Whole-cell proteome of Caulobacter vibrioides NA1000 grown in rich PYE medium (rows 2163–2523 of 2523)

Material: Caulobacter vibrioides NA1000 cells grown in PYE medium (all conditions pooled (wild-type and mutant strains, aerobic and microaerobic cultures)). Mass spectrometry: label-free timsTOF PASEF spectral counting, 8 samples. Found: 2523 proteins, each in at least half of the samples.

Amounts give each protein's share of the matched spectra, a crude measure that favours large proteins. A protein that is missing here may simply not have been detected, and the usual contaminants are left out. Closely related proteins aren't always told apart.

2163. CA606_09815 (Peptidase M20)	52 ppm
2164. CA606_08365 (Uncharacterized protein)	51 ppm, found in 5 of 8
2165. B7Z12_04155 (Uncharacterized protein)	51 ppm
2166. CA606_15770 (VacJ family lipoprotein)	51 ppm
2167. CA606_03035 (PaaI family thioesterase)	51 ppm
2168. B7Z12_09985 (Uncharacterized protein)	51 ppm
2169. B7Z12_12025 (DNA ligase-associated DEXH box helicase)	51 ppm
2170. B7Z12_02240 (Mannose-6-phosphate isomerase)	51 ppm
2171. CA606_10285 (Acylase)	51 ppm
2172. CA606_01840 (NADP-dependent malic enzyme)	51 ppm
2173. mutY (Adenine DNA glycosylase)	51 ppm
2174. CA606_05530 (YihY/virulence factor BrkB family protein)	51 ppm
2175. B7Z12_20305 (DUF1178 domain-containing protein)	51 ppm
2176. A0A258DBG3 (Chemotaxis protein)	51 ppm, found in 4 of 8
2177. B7Z12_02360 (SH3-like domain-containing protein)	50 ppm
2178. B7Z12_09765 (Molybdate ABC transporter substrate-binding protein)	50 ppm, found in 7 of 8
2179. uraH (5-hydroxyisourate hydrolase)	50 ppm
2180. B7Z12_04845 (DUF4199 domain-containing protein)	50 ppm
2181. B7Z12_19995 (Putative auto-transporter adhesin head GIN domain-containing protein)	50 ppm
2182. CA606_18920 (Dipeptide epimerase)	50 ppm
2183. CA606_06215 (Methyl-accepting chemotaxis protein)	49 ppm, found in 6 of 8
2184. B7Z12_09995 (Protein NO VEIN C-terminal domain-containing protein)	49 ppm
2185. B7Z12_04210 (Transcriptional regulator)	49 ppm
2186. CA606_03370 (VOC family protein)	49 ppm, found in 7 of 8
2187. B7Z12_04960 (S9 family peptidase)	49 ppm
2188. bpt (Aspartate/glutamate leucyltransferase)	49 ppm, found in 7 of 8
2189. CA606_16985 (Acyl-CoA dehydrogenase)	49 ppm, found in 6 of 8
2190. CA606_19625 (Aromatic ring-hydroxylating dioxygenase subunit alpha)	49 ppm
2191. CA606_10605 (Tryptophan 7-halogenase)	49 ppm
2192. B7Z12_16400 (Nucleoside 2-deoxyribosyltransferase)	48 ppm, found in 6 of 8
2193. CA606_08185 (Sensor histidine kinase)	48 ppm, found in 7 of 8
2194. B7Z12_01695 (Transcriptional regulator)	48 ppm
2195. ubiA (4-hydroxybenzoate octaprenyltransferase)	48 ppm
2196. CA606_17475 (Recombinase family protein)	48 ppm, found in 7 of 8
2197. B7Z12_11670 (Choline dehydrogenase)	48 ppm
2198. CA606_17895 (Dienelactone hydrolase family protein)	48 ppm, found in 7 of 8
2199. hrpB (ATP-dependent helicase HrpB)	48 ppm
2200. B7Z12_14920 (Iron-sulfur cluster assembly scaffold protein)	48 ppm
2201. CA606_17965 (YbjN domain-containing protein)	47 ppm, found in 4 of 8
2202. B7Z12_13895 (BolA family transcriptional regulator)	47 ppm
2203. B7Z12_09455 (Metal transporter)	47 ppm
2204. xdhC (Xanthine dehydrogenase accessory protein XdhC)	47 ppm, found in 4 of 8
2205. B7Z12_13020 (Methyltransferase, FkbM family protein)	47 ppm
2206. CA606_13360 (Probable oxidoreductase)	47 ppm
2207. CA606_13050 (UrcA family protein)	47 ppm
2208. B7Z12_19480 (Lysine 2,3-aminomutase)	47 ppm, found in 4 of 8
2209. CA606_14210 (Uncharacterized protein)	47 ppm, found in 4 of 8
2210. B7Z12_05970 (Protein imuB)	46 ppm, found in 5 of 8
2211. CA606_05145 (Phosphatidate cytidylyltransferase)	46 ppm
2212. B7Z12_12010 (beta-glucosidase)	46 ppm, found in 5 of 8
2213. CA606_05965 (HD family hydrolase)	46 ppm
2214. CA606_15855 (Uncharacterized protein)	46 ppm, found in 7 of 8
2215. CA606_11945 (DUF563 domain-containing protein)	46 ppm
2216. rpmH (Large ribosomal subunit protein bL34)	46 ppm, found in 7 of 8
2217. B7Z12_08945 (Metal-dependent hydrolase)	46 ppm
2218. CA606_06115 (FAH family protein)	46 ppm
2219. B7Z12_03560 (histidine kinase)	46 ppm, found in 6 of 8
2220. CA606_03120 (Phosphoglycerate mutase family protein)	46 ppm
2221. addA (DNA 3'-5' helicase)	46 ppm, found in 7 of 8
2222. CA606_09000 (Uncharacterized protein)	45 ppm
2223. B7Z12_08660 (Transporter)	45 ppm, found in 6 of 8
2224. B7Z12_16985 (MarR family transcriptional regulator)	45 ppm, found in 7 of 8
2225. B7Z12_08080 (MAPEG family protein)	45 ppm
2226. CA606_18750 (DUF2332 domain-containing protein)	45 ppm
2227. B7Z12_03585 (AraC family transcriptional regulator)	45 ppm, found in 6 of 8
2228. CA606_07935 (DUF2891 domain-containing protein)	45 ppm
2229. B7Z12_05945 (ferredoxin--NADP(+) reductase)	45 ppm, found in 5 of 8
2230. CA606_10435 (TonB-dependent receptor)	44 ppm, found in 6 of 8
2231. CA606_06570 (Response regulator)	44 ppm, found in 6 of 8
2232. B7Z12_04330 (Type II secretion system protein E)	44 ppm
2233. B7Z12_06925 (DUF2794 domain-containing protein)	44 ppm
2234. B7Z12_01725 (UPF0434 protein B7Z12_01725)	44 ppm
2235. CA606_16425 (CoA transferase)	44 ppm
2236. CA606_04615 (AraC family transcriptional regulator)	44 ppm, found in 7 of 8
2237. CA606_05830 (NAD(P)/FAD-dependent oxidoreductase)	44 ppm
2238. B7Z12_20745 (Guanylate cyclase domain-containing protein)	44 ppm
2239. B7Z12_17695 (Preprotein translocase subunit TatC)	44 ppm, found in 5 of 8
2240. B7Z12_05505 (Flagellar assembly protein FliH)	44 ppm, found in 5 of 8
2241. B7Z12_05475 (ER-bound oxygenase mpaB/mpaB'/Rubber oxygenase catalytic domain-containing protein)	44 ppm
2242. CA606_08805 (glutathione-specific gamma-glutamylcyclotransferase)	44 ppm
2243. CA606_00950 (ArsR family transcriptional regulator)	44 ppm
2244. CA606_01010 (histidine kinase)	44 ppm, found in 7 of 8
2245. CA606_16220 (NAD(P)-dependent oxidoreductase)	44 ppm
2246. B7Z12_15285 (Uncharacterized protein)	43 ppm
2247. CA606_00340 (PadR family transcriptional regulator)	43 ppm
2248. CA606_16845 (Class I SAM-dependent methyltransferase)	43 ppm, found in 7 of 8
2249. B7Z12_06650 (Purine nucleoside phosphorylase)	43 ppm
2250. B7Z12_08105 (L-aspartate oxidase)	43 ppm, found in 4 of 8
2251. CA606_02815 (Polyisoprenoid-binding protein)	43 ppm, found in 4 of 8
2252. B7Z12_07050 (Peptidase M20)	43 ppm, found in 5 of 8
2253. B7Z12_13485 (DUF2125 domain-containing protein)	43 ppm
2254. B7Z12_11630 (Uncharacterized protein)	43 ppm, found in 7 of 8
2255. CA606_12105 (Uncharacterized protein)	42 ppm, found in 4 of 8
2256. B7Z12_01200 (YMGG-like Gly-zipper domain-containing protein)	42 ppm, found in 7 of 8
2257. CA606_10850 (ABC transporter permease)	42 ppm
2258. B7Z12_14870 (DUF2093 domain-containing protein)	42 ppm
2259. CA606_12820 (RNA polymerase subunit sigma-70)	42 ppm
2260. B7Z12_07440 (Long-chain fatty acid transporter)	42 ppm
2261. CA606_16870 (Anti-sigma factor NepR domain-containing protein)	42 ppm, found in 4 of 8
2262. B7Z12_13600 (DNA polymerase III subunit chi)	42 ppm, found in 7 of 8
2263. CA606_05575 (MBL fold metallo-hydrolase)	42 ppm
2264. B7Z12_10670 (ABC transporter ATP-binding protein)	42 ppm, found in 6 of 8
2265. CA606_00155 (Uncharacterized protein)	42 ppm, found in 5 of 8
2266. CA606_03090 (XRE family transcriptional regulator)	41 ppm, found in 7 of 8
2267. B7Z12_06630 (Nucleoside transporter)	41 ppm
2268. B7Z12_09935 (Methyltransferase)	41 ppm
2269. B7Z12_14240 (Uncharacterized protein)	41 ppm
2270. CA606_00375 (GlxA family transcriptional regulator)	41 ppm
2271. B7Z12_10440 (Fe-S cluster assembly protein SufD)	40 ppm, found in 7 of 8
2272. B7Z12_01000 (DUF2199 domain-containing protein)	40 ppm
2273. B7Z12_10110 (Tryptophan halogenase)	40 ppm
2274. B7Z12_18440 (Flagellin)	40 ppm
2275. CA606_15560 (DUF2244 domain-containing protein)	40 ppm
2276. CA606_13755 (Molybdenum-dependent transcriptional regulator)	40 ppm, found in 6 of 8
2277. CA606_07825 (FAD-binding protein)	40 ppm
2278. O32344 (Exopolysaccharide biosynthesis protein exod)	40 ppm
2279. CA606_00625 (Uncharacterized protein)	40 ppm, found in 7 of 8
2280. CA606_18720 (CopY family transcriptional repressor)	40 ppm
2281. CA606_17780 (TonB-dependent receptor)	40 ppm, found in 7 of 8
2282. B7Z12_02520 (Thiol:disulfide interchange protein)	40 ppm
2283. B7Z12_19925 (Transcriptional regulator)	40 ppm, found in 6 of 8
2284. B7Z12_19575 (Lipoprotein)	39 ppm, found in 7 of 8
2285. CA606_02795 (Nickel/cobalt transporter regulator)	39 ppm, found in 4 of 8
2286. CA606_12415 (Photosystem II stability/assembly factor-like protein)	39 ppm, found in 6 of 8
2287. CA606_01125 (DUF58 domain-containing protein)	39 ppm, found in 7 of 8
2288. B7Z12_12330 (AAA family ATPase)	39 ppm
2289. B7Z12_18630 (biotin--[biotin carboxyl-carrier protein] ligase)	39 ppm, found in 7 of 8
2290. atpC (ATP synthase epsilon chain)	39 ppm, found in 6 of 8
2291. B7Z12_07510 (Feruloyl-CoA synthase)	39 ppm
2292. B7Z12_06085 (Heparinase)	39 ppm, found in 6 of 8
2293. CA606_08725 (tRNA glutamyl-Q(34) synthetase GluQRS)	39 ppm
2294. CA606_04010 (NUDIX domain-containing protein)	39 ppm
2295. CA606_07240 (ABC transporter ATP-binding protein)	38 ppm
2296. glsA (Glutaminase)	38 ppm
2297. CA606_11175 (N-acetyltransferase)	38 ppm, found in 7 of 8
2298. CA606_14030 (DNA recombination protein RmuC homolog)	38 ppm
2299. B7Z12_02675 (Xylan alpha-1,2-glucuronidase)	38 ppm, found in 4 of 8
2300. B7Z12_09100 (Peptidase M15)	38 ppm
2301. CA606_09715 (Methylmalonyl Co-A mutase-associated GTPase MeaB)	38 ppm
2302. CA606_08750 (N-acetyltransferase)	38 ppm
2303. CA606_05495 (DUF563 domain-containing protein)	38 ppm
2304. CA606_06745 (Cell wall biosynthesis glycosyltransferase)	38 ppm
2305. CA606_10985 (Flagellar assembly protein FliH)	38 ppm, found in 6 of 8
2306. rfbD (dTDP-4-dehydrorhamnose reductase)	37 ppm, found in 7 of 8
2307. CA606_02325 (YafY family transcriptional regulator)	37 ppm, found in 7 of 8
2308. CA606_01665 (GDP-mannose pyrophosphatase)	37 ppm, found in 7 of 8
2309. B7Z12_11840 (DUF2282 domain-containing protein)	37 ppm, found in 5 of 8
2310. B7Z12_04910 (MarR family transcriptional regulator)	37 ppm, found in 5 of 8
2311. CA606_14965 (Dienelactone hydrolase family protein)	37 ppm, found in 7 of 8
2312. CA606_13415 (RNA polymerase sigma factor)	37 ppm, found in 6 of 8
2313. CA606_12330 (Uncharacterized protein)	36 ppm, found in 6 of 8
2314. CA606_01270 (Peptidyl-prolyl cis-trans isomerase)	36 ppm, found in 6 of 8
2315. B7Z12_01960 (Choline dehydrogenase)	36 ppm
2316. B7Z12_11315 (Cytochrome)	36 ppm, found in 7 of 8
2317. tsaB (tRNA (Adenosine(37)-N6)-threonylcarbamoyltransferase complex dimerization subunit type 1 TsaB)	36 ppm, found in 5 of 8
2318. CA606_06180 (Ferredoxin)	36 ppm, found in 5 of 8
2319. B7Z12_00785 (DNA-binding protein)	36 ppm, found in 5 of 8
2320. B7Z12_04510 (DUF4175 domain-containing protein)	36 ppm, found in 7 of 8
2321. CA606_04485 (RNA polymerase sigma factor)	36 ppm, found in 6 of 8
2322. CA606_10580 (DUF1778 domain-containing protein)	35 ppm
2323. B7Z12_02915 (dTDP-4-dehydrorhamnose 3,5-epimerase)	35 ppm
2324. CA606_18835 (FAD-binding oxidoreductase)	35 ppm
2325. CA606_00330 (histidine kinase)	35 ppm
2326. CA606_01975 (Uncharacterized protein)	35 ppm, found in 7 of 8
2327. CA606_01965 (DUF1365 domain-containing protein)	35 ppm, found in 7 of 8
2328. B7Z12_08750 (5-dehydro-4-deoxy-D-glucuronate isomerase)	35 ppm
2329. CA606_09710 (UPF0145 protein CA606_09710)	35 ppm
2330. B7Z12_10280 (Transcriptional regulator)	35 ppm
2331. B7Z12_06940 (RNA 2',3'-cyclic phosphodiesterase)	35 ppm
2332. B7Z12_01825 (Citrate synthase)	35 ppm
2333. CA606_14660 (Heme chaperone HemW)	35 ppm
2334. B7Z12_07085 (Chemotaxis protein)	34 ppm, found in 7 of 8
2335. B7Z12_21670 (Heavy metal translocating P-type ATPase)	34 ppm
2336. B7Z12_10675 (ABC transporter permease)	34 ppm, found in 7 of 8
2337. B7Z12_03640 (OAR protein)	34 ppm, found in 7 of 8
2338. CA606_06490 (DUF1287 domain-containing protein)	34 ppm, found in 4 of 8
2339. CA606_05770 (Septum formation initiator family protein)	34 ppm, found in 7 of 8
2340. B7Z12_18505 (Isomerase)	34 ppm, found in 7 of 8
2341. CA606_06060 (Deoxyribodipyrimidine photo-lyase)	34 ppm, found in 6 of 8
2342. B7Z12_21010 (ABC transporter ATP-binding protein)	34 ppm, found in 7 of 8
2343. podW (Flagellar biosynthetic protein FlhB)	34 ppm
2344. moaC (Cyclic pyranopterin monophosphate synthase)	34 ppm, found in 6 of 8
2345. B7Z12_03170 (Peptidase)	34 ppm, found in 7 of 8
2346. CA606_00385 (4,5-DOPA dioxygenase extradiol)	34 ppm, found in 7 of 8
2347. B7Z12_17460 (Articulin)	34 ppm
2348. B7Z12_08350 (Threonylcarbamoyl-AMP synthase)	33 ppm, found in 7 of 8
2349. CA606_13255 (DUF559 domain-containing protein)	33 ppm, found in 4 of 8
2350. B7Z12_05175 (Sulfite reductase)	33 ppm, found in 6 of 8
2351. CA606_01135 (DUF4159 domain-containing protein)	33 ppm, found in 4 of 8
2352. CA606_09130 (Uncharacterized protein)	33 ppm, found in 6 of 8
2353. B7Z12_17050 (TlyA family rRNA (Cytidine-2'-O)-methyltransferase)	33 ppm, found in 6 of 8
2354. B7Z12_02410 (S-type pyocin family protein)	33 ppm, found in 4 of 8
2355. CA606_12480 (Uncharacterized protein)	33 ppm, found in 5 of 8
2356. B7Z12_20810 (Autotransporter)	33 ppm, found in 6 of 8
2357. anmK (Anhydro-N-acetylmuramic acid kinase)	32 ppm, found in 5 of 8
2358. B7Z12_11360 (DUF4870 domain-containing protein)	32 ppm, found in 5 of 8
2359. CA606_01405 (Helix-turn-helix domain-containing protein)	32 ppm, found in 5 of 8
2360. recR (Recombination protein RecR)	32 ppm, found in 5 of 8
2361. CA606_01605 (Uncharacterized protein)	32 ppm, found in 5 of 8
2362. B7Z12_01445 (Acetyl-CoA acetyltransferase)	32 ppm, found in 5 of 8
2363. CA606_08515 (DUF4287 domain-containing protein)	32 ppm, found in 6 of 8
2364. B7Z12_04830 (GNAT family N-acetyltransferase)	32 ppm, found in 5 of 8
2365. CA606_14755 (LysE family translocator)	32 ppm, found in 4 of 8
2366. B7Z12_10125 (Tryptophan halogenase)	31 ppm, found in 6 of 8
2367. B7Z12_01975 (Enoyl-CoA hydratase)	31 ppm
2368. rutB (Ureidoacrylate amidohydrolase RutB)	31 ppm, found in 5 of 8
2369. trhO (tRNA uridine(34) hydroxylase)	31 ppm, found in 4 of 8
2370. B7Z12_15625 (RNA 2-O ribose methyltransferase substrate binding domain-containing protein)	31 ppm
2371. B7Z12_02810 (Alpha/beta hydrolase)	31 ppm
2372. CA606_13790 (Urease accessory protein UreH-like transmembrane domain-containing protein)	31 ppm
2373. CA606_03115 (Acetoin utilization protein)	31 ppm, found in 7 of 8
2374. CA606_18710 (Pectate lyase)	30 ppm, found in 7 of 8
2375. B7Z12_11900 (Amidohydrolase)	30 ppm, found in 6 of 8
2376. B7Z12_03250 (2-nitropropane dioxygenase)	30 ppm, found in 6 of 8
2377. CA606_00015 (EamA/RhaT family transporter)	30 ppm, found in 6 of 8
2378. CA606_00660 (Patatin)	30 ppm
2379. CA606_10390 (XRE family transcriptional regulator)	30 ppm
2380. B7Z12_04865 (Heme ABC exporter ATP-binding protein CcmA)	30 ppm, found in 7 of 8
2381. CA606_00890 (histidine kinase)	30 ppm, found in 6 of 8
2382. CA606_12640 (Sensory/regulatory protein RpfC)	30 ppm, found in 7 of 8
2383. B7Z12_16485 (Pyrimidine utilization regulatory protein R)	30 ppm
2384. B7Z12_13545 (Phosphoribosylformylglycinamidine cyclo-ligase)	30 ppm, found in 7 of 8
2385. CA606_19035 (Epoxide hydrolase)	30 ppm, found in 7 of 8
2386. B7Z12_11650 (Tetracycline resistance MFS efflux pump)	30 ppm, found in 7 of 8
2387. B7Z12_15425 (Arylesterase)	29 ppm, found in 6 of 8
2388. B7Z12_13355 (MarR family transcriptional regulator)	29 ppm, found in 6 of 8
2389. CA606_07970 (Iron ABC transporter permease)	29 ppm, found in 6 of 8
2390. B7Z12_07305 (Acyl-CoA thioesterase)	29 ppm, found in 7 of 8
2391. B7Z12_08905 (HAD family hydrolase)	29 ppm, found in 6 of 8
2392. CA606_10735 (Uncharacterized protein)	29 ppm, found in 6 of 8
2393. B7Z12_02780 (DUF1192 domain-containing protein)	29 ppm, found in 6 of 8
2394. flbG (Flagellar hook length determination protein homolog)	28 ppm, found in 5 of 8
2395. B7Z12_03335 (Uncharacterized protein)	28 ppm, found in 5 of 8
2396. CA606_15995 (Histone deacetylase)	28 ppm, found in 5 of 8
2397. CA606_18705 (Type II toxin-antitoxin system PemK/MazF family toxin)	28 ppm, found in 4 of 8
2398. CA606_17565 (Uncharacterized protein)	28 ppm, found in 4 of 8
2399. CA606_09565 (Low molecular weight phosphatase family protein)	28 ppm, found in 6 of 8
2400. B7Z12_11320 (TetR family transcriptional regulator)	28 ppm, found in 6 of 8
2401. B7Z12_16040 (TonB-dependent receptor)	28 ppm, found in 5 of 8
2402. CA606_02290 (Rieske (2Fe-2S) protein)	28 ppm, found in 5 of 8
2403. CA606_13220 (Vacuolar membrane protease)	28 ppm, found in 6 of 8
2404. CA606_13435 (Folate-binding protein)	27 ppm, found in 4 of 8
2405. B7Z12_05670 (Chemotaxis protein)	27 ppm, found in 4 of 8
2406. CA606_17680 (Chemotaxis protein methyltransferase)	27 ppm, found in 4 of 8
2407. CA606_05280 (Pentapeptide repeat-containing protein)	27 ppm, found in 4 of 8
2408. B7Z12_03340 (Chemotaxis protein CheW)	27 ppm, found in 4 of 8
2409. A0A258D098 (Alkaline phosphatase)	27 ppm, found in 6 of 8
2410. CA606_05910 (Flagellar protein FlaG)	27 ppm, found in 4 of 8
2411. B7Z12_07555 (DNA-3-methyladenine glycosylase I)	27 ppm, found in 6 of 8
2412. B7Z12_15270 (histidine kinase)	27 ppm, found in 7 of 8
2413. CA606_13625 (Acyltransferase)	27 ppm
2414. CA606_03620 (Polar localization protein TipN)	27 ppm
2415. B7Z12_15620 (Transcriptional regulator)	27 ppm
2416. CA606_16925 (DNA repair protein MmcB-related protein)	27 ppm, found in 6 of 8
2417. B7Z12_01150 (Thioesterase)	26 ppm, found in 7 of 8
2418. B7Z12_01155 (DUF305 domain-containing protein)	26 ppm
2419. CA606_09440 (ABC transporter permease)	26 ppm
2420. recO (DNA repair protein RecO)	26 ppm, found in 7 of 8
2421. CA606_18775 (Aspartate aminotransferase family protein)	26 ppm
2422. CA606_14585 (VOC family protein)	26 ppm, found in 7 of 8
2423. B7Z12_02420 (2-polyprenylphenol 6-hydroxylase)	26 ppm, found in 7 of 8
2424. CA606_13075 (Lipopolysaccharide heptosyltransferase family protein)	26 ppm, found in 6 of 8
2425. CA606_11860 (Cryptochrome/photolyase family protein)	25 ppm, found in 7 of 8
2426. CA606_12300 (EEP domain-containing protein)	25 ppm, found in 6 of 8
2427. fliF (Flagellar M-ring protein)	25 ppm, found in 6 of 8
2428. CA606_18990 (Response regulator)	25 ppm, found in 6 of 8
2429. CA606_03835 (Exonuclease)	25 ppm, found in 6 of 8
2430. CA606_10025 (DNA-binding response regulator)	25 ppm, found in 6 of 8
2431. CA606_11380 (histidine kinase)	25 ppm, found in 5 of 8
2432. CA606_18900 (PLP-dependent aminotransferase family protein)	24 ppm, found in 5 of 8
2433. CA606_04385 (Gfo/Idh/MocA family oxidoreductase)	24 ppm, found in 4 of 8
2434. CA606_17310 (Bifunctional diguanylate cyclase/phosphodiesterase)	23 ppm, found in 4 of 8
2435. B7Z12_02340 (Alpha/beta hydrolase)	23 ppm, found in 4 of 8
2436. B7Z12_10115 (Tryptophan halogenase)	23 ppm, found in 4 of 8
2437. CA606_09950 (Nuclear transport factor 2 family protein)	23 ppm, found in 4 of 8
2438. CA606_02160 (CBS domain-containing protein)	23 ppm, found in 5 of 8
2439. CA606_18540 (Bacteriophage tail tape measure C-terminal domain-containing protein)	23 ppm, found in 5 of 8
2440. B7Z12_14780 (ABC transporter ATP-binding protein)	22 ppm, found in 6 of 8
2441. B7Z12_01560 (Xanthine dehydrogenase)	22 ppm, found in 6 of 8
2442. CA606_17885 (Uncharacterized protein)	22 ppm, found in 6 of 8
2443. acs (Acetyl-coenzyme A synthetase)	22 ppm, found in 6 of 8
2444. B7Z12_05910 (Chemotaxis protein)	22 ppm, found in 6 of 8
2445. B7Z12_11375 (GMP synthase)	22 ppm, found in 5 of 8
2446. CA606_01225 (TonB-dependent receptor)	22 ppm, found in 4 of 8
2447. flgK (Flagellar hook-associated protein 1)	22 ppm, found in 5 of 8
2448. CA606_11360 (17 kDa surface antigen)	21 ppm, found in 6 of 8
2449. CA606_14525 (Secreted protein)	21 ppm, found in 6 of 8
2450. CA606_07040 (Nitrate reductase)	21 ppm, found in 6 of 8
2451. CA606_10950 (DUF4282 domain-containing protein)	21 ppm, found in 5 of 8
2452. CA606_11190 (Endonuclease)	21 ppm, found in 5 of 8
2453. CA606_09290 (O-antigen ligase family protein)	21 ppm, found in 6 of 8
2454. CA606_15485 (Pyridoxal phosphate homeostasis protein)	21 ppm, found in 5 of 8
2455. CA606_13830 (UbiD family decarboxylase)	20 ppm, found in 5 of 8
2456. B7Z12_18305 (RNA helicase)	20 ppm, found in 5 of 8
2457. CA606_09470 (histidine kinase)	20 ppm, found in 4 of 8
2458. B7Z12_02195 (Alpha/beta hydrolase)	19 ppm, found in 4 of 8
2459. CA606_02375 (Dicarboxylate/amino acid:cation symporter)	19 ppm, found in 4 of 8
2460. CA606_11035 (DNA photolyase)	19 ppm, found in 4 of 8
2461. CA606_01445 (Uncharacterized protein)	19 ppm, found in 4 of 8
2462. CA606_19095 (SEFIR domain-containing protein)	19 ppm, found in 4 of 8
2463. rutD (Putative carbamate hydrolase RutD)	19 ppm, found in 4 of 8
2464. CA606_10420 (Peptide ABC transporter permease)	18 ppm, found in 4 of 8
2465. CA606_01635 (MFS transporter)	18 ppm, found in 5 of 8
2466. CA606_13570 (Acid phosphatase)	18 ppm, found in 5 of 8
2467. CA606_04460 (2'-5' RNA ligase)	18 ppm, found in 5 of 8
2468. CA606_18105 (Uncharacterized protein)	18 ppm, found in 5 of 8
2469. CA606_02820 (CAP domain-containing protein)	18 ppm, found in 5 of 8
2470. CA606_05535 (SirA family protein)	18 ppm, found in 5 of 8
2471. B7Z12_19000 (FMN reductase)	18 ppm, found in 5 of 8
2472. B7Z12_04340 (Type II secretion pathway protein C)	18 ppm, found in 5 of 8
2473. CA606_18790 (ABC transporter permease)	18 ppm, found in 5 of 8
2474. B7Z12_16345 (Multidrug transporter AcrB)	18 ppm, found in 5 of 8
2475. CA606_13445 (Uncharacterized protein)	18 ppm, found in 5 of 8
2476. CA606_06860 (Uncharacterized protein)	17 ppm, found in 5 of 8
2477. B7Z12_14055 (GtrA family protein)	17 ppm, found in 5 of 8
2478. B7Z12_08500 (Malonyl CoA-acyl carrier protein transacylase)	17 ppm, found in 5 of 8
2479. CA606_16860 (Outer membrane lipoprotein Blc)	17 ppm, found in 5 of 8
2480. CA606_18505 (Uncharacterized protein)	17 ppm, found in 5 of 8
2481. CA606_03305 (Amino acid racemase)	17 ppm, found in 5 of 8
2482. B7Z12_10200 (Glutathione reductase)	17 ppm, found in 5 of 8
2483. B7Z12_08805 (D-xylose 1-dehydrogenase)	17 ppm, found in 5 of 8
2484. CA606_06020 (DUF808 domain-containing protein)	16 ppm, found in 5 of 8
2485. CA606_04980 (Uncharacterized protein)	16 ppm, found in 5 of 8
2486. CA606_02420 (TonB-dependent receptor)	16 ppm, found in 4 of 8
2487. B7Z12_12545 (Uncharacterized protein)	16 ppm, found in 5 of 8
2488. B7Z12_15245 (Alpha/beta hydrolase)	16 ppm, found in 4 of 8
2489. CA606_19120 (Nucleotidyltransferase)	14 ppm, found in 4 of 8
2490. CA606_12830 (UPF0276 protein CA606_12830)	14 ppm, found in 4 of 8
2491. B7Z12_07670 (ATPase)	14 ppm, found in 4 of 8
2492. CA606_06120 (Aldose 1-epimerase)	14 ppm, found in 4 of 8
2493. CA606_10570 (MFS transporter)	14 ppm, found in 4 of 8
2494. B7Z12_12405 (DUF2491 domain-containing protein)	13 ppm, found in 4 of 8
2495. B7Z12_17020 (Transport permease protein)	13 ppm, found in 4 of 8
2496. B7Z12_01100 (MoaD/ThiS family protein)	13 ppm, found in 4 of 8
2497. CA606_18995 (Alpha/beta hydrolase)	13 ppm, found in 4 of 8
2498. CA606_18150 (Uncharacterized protein)	13 ppm, found in 4 of 8
2499. CA606_11865 (Transcriptional regulator)	13 ppm, found in 4 of 8
2500. sst1 (Sst1)	13 ppm, found in 4 of 8
2501. CA606_03295 (Pectate lyase)	13 ppm, found in 4 of 8
2502. CA606_10825 (S9 family peptidase)	13 ppm, found in 4 of 8
2503. CA606_07540 (ABC transporter permease)	13 ppm, found in 4 of 8
2504. CA606_11160 (Type II toxin-antitoxin system ParD family antitoxin)	13 ppm, found in 4 of 8
2505. B7Z12_18255 (Phosphatidylinositol kinase)	13 ppm, found in 4 of 8
2506. CA606_10845 (ABC transporter ATP-binding protein)	13 ppm, found in 4 of 8
2507. CA606_17470 (Transport permease protein)	12 ppm, found in 4 of 8
2508. CA606_09745 (DNA-deoxyinosine glycosylase)	12 ppm, found in 4 of 8
2509. CA606_07285 (Aldo/keto reductase)	12 ppm, found in 4 of 8
2510. CA606_06335 (histidine kinase)	12 ppm, found in 4 of 8
2511. CA606_19655 (ArsR family transcriptional regulator)	12 ppm, found in 4 of 8
2512. B7Z12_02970 (tRNA threonylcarbamoyladenosine biosynthesis protein TsaE)	12 ppm, found in 4 of 8
2513. B7Z12_19545 (D-amino-acid oxidase)	12 ppm, found in 4 of 8
2514. B7Z12_17420 (Uncharacterized protein)	12 ppm, found in 4 of 8
2515. B7Z12_13365 (Chemotaxis protein)	12 ppm, found in 4 of 8
2516. B7Z12_08305 (Sulfate transport system permease protein CysT)	12 ppm, found in 4 of 8
2517. CA606_09110 (JmjC domain-containing protein)	12 ppm, found in 4 of 8
2518. CA606_13615 (Low-complexity protein)	12 ppm, found in 4 of 8
2519. CA606_14570 (Chemotaxis protein)	12 ppm, found in 4 of 8
2520. CA606_07965 (ABC transporter ATP-binding protein)	12 ppm, found in 4 of 8
2521. CA606_10205 (ACT domain-containing protein)	12 ppm, found in 4 of 8
2522. CA606_15635 (MFS transporter)	12 ppm, found in 4 of 8
2523. CA606_02340 (Uncharacterized protein)	12 ppm, found in 4 of 8